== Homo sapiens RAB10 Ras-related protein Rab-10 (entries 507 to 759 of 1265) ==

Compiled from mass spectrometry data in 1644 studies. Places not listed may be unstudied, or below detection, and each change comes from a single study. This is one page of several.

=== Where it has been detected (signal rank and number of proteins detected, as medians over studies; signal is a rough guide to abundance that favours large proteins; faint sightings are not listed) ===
• dermal microvascular endothelial cells; rank 1100 of 6700 (2 studies, 890 to 1300)
• urine; rank 520 of 1500 (7 studies, 230 to 1000)
• jejunal enterocytes; rank 1100 of 6200 (1 study)
• iPSC-derived microglia; rank 930 of 4800 (4 studies, 290 to 1500)
• KYSE-270 cells; rank 1200 of 8300 (1 study)
• type 1 skeletal muscle fibers; rank 590 of 1900 (1 study)
• cerebellar white matter; rank 400 of 890 (1 study)
• JHOC-5 cells; rank 1100 of 6900 (2 studies, 190 to 2100)
• type 2 skeletal muscle fibers; rank 590 of 1900 (1 study)
• pancreas; rank 920 of 4500 (5 studies, 340 to 950)
• vitreous humor; rank 320 of 560 (1 study)
• frontal lobe; rank 740 of 3000 (1 study)
• blastocyst; rank 1000 of 5800 (1 study)
• NCI-H1568 cells; rank 1200 of 7200 (1 study)
• T cells; rank 840 of 3700 (7 studies, 340 to 1800)
• lens; rank 410 of 880 (2 studies, 230 to 590)
• lung tumor; rank 950 of 4700 (5 studies, 600 to 1200)
• saliva (microbial community with Homo sapiens); rank 460 of 1100 (1 study)
• temporal artery; rank 900 of 4200 (1 study)
• HD-MB03 cells; rank 910 of 4300 (2 studies, 830 to 990)
• THP-1 cells (Homo sapiens with Mycobacterium marinum); rank 770 of 3100 (1 study)
• mitral valve; rank 760 of 3000 (1 study)
• LS180 cells; rank 1400 of 11000 (1 study)
• breast tumor; rank 790 of 3200 (9 studies, middle half 440 to 890)
• KM12L4a cells; rank 1000 of 5600 (1 study)
• gingiva; rank 530 of 1400 (1 study)
• myoblasts (Homo sapiens with Zika virus); rank 800 of 3300 (1 study)
• THP-1 cells (Homo sapiens with Semliki Forest virus); rank 980 of 4900 (1 study)
• LX-2 cells; rank 1200 of 7300 (2 studies, 690 to 1700)
• SQ20B cells; rank 800 of 3200 (1 study)
• KBM-7 cells; rank 1200 of 7500 (1 study)
• hESC-derived organoids; rank 1200 of 7200 (1 study)
• meningioma; rank 570 of 1600 (2 studies, 440 to 700)
• primary hepatocytes; rank 1000 of 4900 (3 studies, 830 to 1100)
• MOLT-4 cells; rank 1100 of 5600 (2 studies, 630 to 1500)
• fibroblasts; rank 1100 of 5700 (6 studies, 620 to 2300)
• fibroblasts (Homo sapiens with Human betaherpesvirus 5); rank 1200 of 6900 (1 study)
• MNT-1 cells; rank 1100 of 5800 (2 studies, 540 to 1600)
• right ventricle myocardium; rank 740 of 2600 (1 study)
• synovial membrane; rank 1200 of 7000 (1 study)
• HepAD38 cells; rank 950 of 4400 (1 study)
• meibomian gland carcinoma cells; rank 880 of 3800 (1 study)
• skeletal muscle myotubes; rank 840 of 3400 (2 studies, 460 to 1200)
• Patu-T cells; rank 760 of 2800 (1 study)
• skeletal muscle fibers; rank 670 of 2200 (7 studies, 410 to 890)
• colon submucosa/wall; rank 790 of 3000 (1 study)
• RKO cells; rank 1000 of 5200 (9 studies, middle half 790 to 1700)
• intervertebral disc; rank 540 of 1400 (1 study)
• LN-229 cells; rank 640 of 2000 (2 studies, 480 to 810)
• myoblasts; rank 750 of 2700 (2 studies, 630 to 880)
• skin; rank 780 of 2900 (11 studies, middle half 520 to 1000)
• A-498 cells; rank 1100 of 5300 (2 studies, 1000 to 1100)
• SW1710 cells; rank 740 of 2500 (1 study)
• BPH1 cells; rank 590 of 1600 (1 study)
• induced regulatory T cells; rank 880 of 3500 (1 study)
• CD8+ CAR-T cells; rank 1200 of 6400 (1 study)
• alveolar type 2 epithelial cells; rank 760 of 2600 (1 study)
• brain parenchyma; rank 360 of 570 (1 study)
• Tig120 fibroblasts; rank 880 of 3500 (1 study)
• foreskin fibroblasts; rank 820 of 3000 (3 studies, 470 to 1200)
• lateral ganglionic eminence; rank 420 of 770 (1 study)
• surgical drain fluid; rank 620 of 1700 (1 study)
• LM2 cells; rank 1300 of 7400 (1 study)
• low-density neutrophils; rank 860 of 3200 (1 study)
• 293T cells (Homo sapiens with Severe acute respiratory syndrome coronavirus 2); rank 1300 of 7600 (1 study)
• rectal cancer; rank 960 of 4000 (1 study)
• pancreatic tumor epithelium; rank 850 of 3200 (1 study)
• interventricular septum; rank 1100 of 5400 (1 study)
• bile; rank 680 of 2000 (2 studies, 370 to 990)
• left atrium; rank 1100 of 5300 (1 study)
• germinal vesicle oocytes; rank 1200 of 6000 (1 study)
• SK-N-SH cells; rank 870 of 3300 (1 study)
• lung alveoli; rank 620 of 1700 (1 study)
• iris; rank 800 of 2800 (1 study)
• skin-derived mast cells; rank 970 of 4100 (1 study)
• pericytes (Homo sapiens with Severe acute respiratory syndrome coronavirus 2); rank 1200 of 6500 (1 study)
• 293T cells; rank 1100 of 5400 (2 studies, 980 to 1300)
• iPSC-derived dopaminergic neurons; rank 1400 of 8800 (1 study)
• HBLAK cells; rank 750 of 2400 (1 study)
• H460 cells; rank 1100 of 4800 (2 studies, 250 to 1900)
• LUHMES cells; rank 1100 of 4700 (2 studies, 720 to 1400)
• JSQ-3 cells; rank 880 of 3300 (1 study)
• glomerulus; rank 630 of 1600 (6 studies, 310 to 960)
• acute myeloid leukemia cells; rank 1000 of 4300 (1 study)
• SUM159PT cells; rank 1200 of 5600 (4 studies, 640 to 1300)
• striatum; rank 450 of 840 (1 study)
• 1BR3-hTERT cells; rank 1300 of 7400 (1 study)
• bladder cancer cell lines; rank 1100 of 4900 (1 study)
• choroid plexus organoids; rank 1200 of 6300 (1 study)
• DAOY cells; rank 1200 of 5900 (2 studies, 460 to 1900)
• DLD-1 cells; rank 960 of 3800 (9 studies, middle half 660 to 1100)
• SF188 cells; rank 820 of 2800 (1 study)
• embryonic stem cells; rank 1300 of 7100 (6 studies, 970 to 2500)
• distal colon; rank 620 of 1600 (1 study)
• hTERT RPE-1 cells; rank 1300 of 7100 (3 studies, 250 to 2400)
• BE(2)-C cells; rank 1200 of 5400 (2 studies, 1000 to 1300)
• bronchoalveolar lavage fluid; rank 890 of 3200 (2 studies, 700 to 1100)
• BT-474 cells; rank 1200 of 5800 (4 studies, 590 to 1600)
• activated CD4+ T cells; rank 920 of 3400 (1 study)
• NT2 cells; rank 1200 of 6100 (2 studies, 1200 to 1300)
• CD8+ T cell clones; rank 840 of 2800 (1 study)
• GSC456 glioblastoma stem cells; rank 1300 of 7000 (1 study)
• NCI-H292 cells; rank 720 of 2000 (1 study)
• pancreatic cancer cells; rank 1300 of 6300 (3 studies, 700 to 2600)
• PC-3 and PC-3M cells; rank 820 of 2600 (1 study)
• pancreatic ductal adenocarcinoma cells; rank 600 of 1400 (1 study)
• kidney; rank 870 of 3000 (7 studies, 190 to 1800)
• A2780 cells; rank 1400 of 7300 (3 studies, 310 to 2600)
• cultured adipocytes; rank 1200 of 6000 (1 study)
• brain microvascular endothelial cells; rank 1100 of 4900 (5 studies, 990 to 1400)
• SK-N-SH cells (Homo sapiens with Japanese encephalitis virus); rank 910 of 3200 (1 study)
• metastatic pancreatic ductal adenocarcinoma tumor; rank 1300 of 7000 (1 study)
• liver; rank 1100 of 4700 (21 studies, middle half 760 to 1300)
• proximal colon; rank 640 of 1600 (1 study)
• memory T cells; rank 1200 of 5500 (1 study)
• HAP1 cells; rank 1400 of 7000 (11 studies, middle half 650 to 1400)
• left ventricle; rank 1100 of 5000 (5 studies, 640 to 1800)
• skull bone marrow; rank 1100 of 4300 (1 study)
• mature scar; rank 610 of 1400 (1 study)
• naive B cells; rank 930 of 3300 (2 studies, 920 to 940)
• semen; rank 690 of 1800 (1 study)
• Caco-2 cells (Homo sapiens with Severe acute respiratory syndrome coronavirus 2); rank 1200 of 5100 (4 studies, 460 to 3100)
• HCCLM3 cells; rank 1300 of 5800 (1 study)
• SUIT-2.028 cells; rank 680 of 1700 (1 study)
• AsPC-1 cells; rank 1000 of 4000 (3 studies, 870 to 1400)
• umbilical vein endothelial cells; rank 1100 of 4100 (6 studies, 170 to 1300)
• hepatocytes; rank 990 of 3500 (7 studies, 730 to 1600)
• Caco-2 cells; rank 1100 of 4500 (7 studies, 470 to 2800)
• BxPC-3 cells; rank 970 of 3400 (2 studies)
• adipose-derived stem cells; rank 930 of 3100 (1 study)
• MKL-1 cells (Homo sapiens with Merkel cell polyomavirus); rank 1000 of 3900 (1 study)
• HaCaT cells (Homo sapiens with Human alphaherpesvirus 1); rank 1300 of 5800 (1 study)
• cardiac microtissue; rank 960 of 3300 (1 study)
• melanoma; rank 1400 of 7300 (3 studies, 290 to 2000)
• terminal ileum; rank 660 of 1500 (1 study)
• small airway; rank 860 of 2600 (1 study)
• SK-N-SH cells (Homo sapiens with West Nile virus); rank 950 of 3200 (1 study)
• medial ganglionic eminence; rank 460 of 760 (1 study)
• placental villi (Homo sapiens with Zika virus); rank 960 of 3200 (1 study)
• fibroblastic foci; rank 760 of 2000 (2 studies, 560 to 950)
• Hs 578T cells; rank 1300 of 5600 (2 studies, 1000 to 1500)
• BJ-5ta cells; rank 1400 of 6400 (1 study)
• T24 cells; rank 1300 of 5700 (3 studies, 740 to 2100)
• HCC38 cells; rank 530 of 960 (1 study)
• dorsolateral prefrontal cortex; rank 910 of 2800 (1 study)
• CFPAC-1 cells; rank 800 of 2200 (2 studies, 750 to 840)
• fibroblasts (Homo sapiens with human cytomegalovirus); rank 1400 of 6600 (1 study)
• right atrial appendage; rank 1100 of 3900 (1 study)
• ileum; rank 1000 of 3500 (1 study)
• bone marrow plasma cells; rank 1200 of 4900 (2 studies, 650 to 1800)
• Huh7 cells (Homo sapiens with SARS coronavirus); rank 1400 of 6500 (1 study)
• Capan-2 cells; rank 850 of 2400 (3 studies, 480 to 1300)
• H9 embryonic stem cells; rank 1200 of 4600 (1 study)
• HPDE cells; rank 870 of 2500 (1 study)
• medulloblastoma; rank 1500 of 7700 (2 studies, 1100 to 1900)
• Caki-2 cells; rank 790 of 2100 (2 studies, 370 to 1200)
• mature monocyte-derived dendritic cells (Homo sapiens with human herpesvirus 2); rank 1100 of 3800 (1 study)
• NCH82 cells; rank 890 of 2600 (1 study)
• seminal plasma; rank 490 of 780 (1 study)
• stem cell-derived cerebral organoids; rank 1300 of 5600 (1 study)
• leukocytes; rank 520 of 880 (1 study)
• BT-549 cells; rank 1300 of 5900 (4 studies, 240 to 2000)
• naive T cells; rank 1300 of 5400 (1 study)
• honeycomb cyst airway; rank 1000 of 3500 (1 study)
• SUIT-2 cells; rank 840 of 2300 (2 studies, 780 to 900)
• RPE1 cells; rank 960 of 3000 (6 studies, 220 to 1200)
• intrahepatic cholangiocarcinoma cell lines; rank 910 of 2700 (1 study)
• MUTZ-3 cells; rank 1100 of 4200 (1 study)
• DKFZ-BT40 cells; rank 1300 of 5600 (1 study)
• H226 cells; rank 990 of 3100 (1 study)
• MDA-MB-231-LM2 cells; rank 1300 of 5600 (1 study)
• right atrium; rank 1300 of 5200 (2 studies, 1200 to 1300)
• gastric tumor tissue immune cells; rank 720 of 1600 (1 study)
• B cells; rank 950 of 2900 (3 studies, 820 to 3100)
• MRC-5 cells (Homo sapiens with Simian adenovirus Y25 with Severe acute respiratory syndrome coronavirus 2); rank 1400 of 5900 (1 study)
• hTERT-BJ-5ta fibroblasts; rank 860 of 2300 (1 study)
• blood plasma; rank 510 of 820 (4 studies, 330 to 640)
• gingival fibroblasts (Homo sapiens with Human alphaherpesvirus 1); rank 1300 of 5200 (1 study)
• neuroepithelial stem cells; rank 1000 of 3200 (1 study)
• MD55A3 cells; rank 1600 of 7700 (1 study)
• H4 cells; rank 1300 of 5100 (1 study)
• OPM-2 cells; rank 1600 of 8100 (1 study)
• ascending colon; rank 870 of 2300 (1 study)
• HPAC cells; rank 900 of 2400 (3 studies, 820 to 1700)
• tear fluid; rank 840 of 2100 (6 studies, 200 to 1100)
• intestine; rank 900 of 2400 (2 studies, 880 to 910)
• Hs 766T cells; rank 900 of 2400 (2 studies)
• coronary artery endothelial cells; rank 1200 of 3900 (4 studies, 380 to 2000)
• HaCaT cells; rank 850 of 2100 (9 studies, middle half 680 to 1200)
• metastatic tumor; rank 840 of 2100 (1 study)
• cancer-associated fibroblasts; rank 1500 of 6700 (2 studies, 1400 to 1600)
• HK-2 cells; rank 1300 of 4600 (2 studies, 1100 to 1400)
• lymphoma cell lines; rank 1800 of 9100 (1 study)
• UPMM3 cells; rank 1100 of 3200 (1 study)
• HFF-1 cells (Homo sapiens with Monkeypox virus); rank 1000 of 3000 (1 study)
• cortical plate; rank 940 of 2600 (1 study)
• gastric tumor stroma; rank 730 of 1500 (1 study)
• tubulointerstitium; rank 670 of 1300 (1 study)
• HUVEC-CS cells; rank 1400 of 5900 (1 study)
• LS174T cells; rank 1300 of 4700 (2 studies, 970 to 1600)
• tumor interstitial fluid; rank 890 of 2200 (1 study)
• chorionic villi; rank 730 of 1500 (1 study)
• ileal surface epithelium; rank 620 of 1100 (1 study)
• SK-N-BE(2) cells; rank 1600 of 6600 (2 studies, 740 to 2400)
• HFFF-TERT fibroblasts (Homo sapiens with human cytomegalovirus); rank 1500 of 5800 (1 study)
• drain fluid; rank 740 of 1500 (1 study)
• KMS-34 cells; rank 1300 of 4700 (1 study)
• HFFF2 cells (Homo sapiens with Human betaherpesvirus 5); rank 1600 of 6800 (1 study)
• jejunal mucosa; rank 1500 of 6400 (1 study)
• HFE cells; rank 790 of 1700 (1 study)
• TIG-3 cells; rank 1600 of 6700 (1 study)
• prefrontal cortex; rank 790 of 1600 (3 studies, 360 to 810)
• breast lobules; rank 590 of 900 (1 study)
• epithelium overlying fibroblastic foci; rank 980 of 2500 (1 study)
• RD cells (Homo sapiens with Enterovirus A71); rank 1000 of 2600 (1 study)
• pancreatic cancer cell lines; rank 1200 of 3500 (1 study)
• N/TERT keratinocytes; rank 1300 of 4700 (1 study)
• glomeruli; rank 1200 of 3800 (2 studies, 940 to 1500)
• PL45 cells; rank 980 of 2500 (1 study)
• paraganglioma; rank 1200 of 3500 (1 study)
• MKN cells; rank 930 of 2200 (1 study)
• triple-negative breast cancer cells; rank 940 of 2300 (1 study)
• CD8+ T cells; rank 960 of 2400 (4 studies, 440 to 990)
• sperm; rank 1300 of 4000 (7 studies, 730 to 2300)
• Caki-1 cells; rank 930 of 2200 (3 studies, 230 to 1900)
• liver microtissues; rank 730 of 1300 (1 study)
• stem cell-derived islets; rank 1400 of 4700 (1 study)
• Kasumi-1 cells; rank 1400 of 4500 (3 studies, 640 to 1700)
• LP-1 cells; rank 1800 of 8100 (1 study)
• SUP-T1 cells; rank 1100 of 2700 (2 studies, 380 to 1700)
• adrenal medulla; rank 1000 of 2400 (1 study)
• myospheres; rank 1000 of 2500 (1 study)
• BT12 cells; rank 1000 of 2400 (1 study)
• air-liquid interface bronchial epithelial cultures (Homo sapiens with Rhinovirus C); rank 900 of 1900 (1 study)
• HBEC3-KT cells; rank 1400 of 4600 (1 study)
• OCI cells; rank 1100 of 2900 (1 study)
• nasal mucosa; rank 1300 of 4000 (1 study)
• trophectoderm stem cells; rank 1100 of 3000 (1 study)
• kidney organoids; rank 1300 of 3800 (2 studies, 1000 to 1600)
• prostate tumor xenograft; rank 820 of 1500 (1 study)
• Panc 10.05 cells; rank 1600 of 5500 (1 study)
• 786-O cells; rank 930 of 1900 (2 studies, 760 to 1100)
• UPMM2 cells; rank 1200 of 3000 (1 study)
• SK-MEL-28 cells; rank 1800 of 7000 (2 studies, 410 to 3200)
• NT2-D1 cells; rank 1500 of 4800 (1 study)
• medulloblastoma tumor; rank 2000 of 8300 (1 study)
• UMRC-2 cells; rank 1100 of 2400 (1 study)
• CHLA-266 cells; rank 1100 of 2700 (1 study)
• glioblastoma tumor; rank 1200 of 3100 (1 study)
• iPS cells; rank 1400 of 3800 (4 studies, 950 to 1800)
• DKFZ-BT66 cells; rank 1700 of 5700 (1 study)
• SK-N-SH cells (Homo sapiens with Severe acute respiratory syndrome coronavirus 2); rank 1500 of 4600 (1 study)
• kidney tubules; rank 1600 of 5000 (1 study)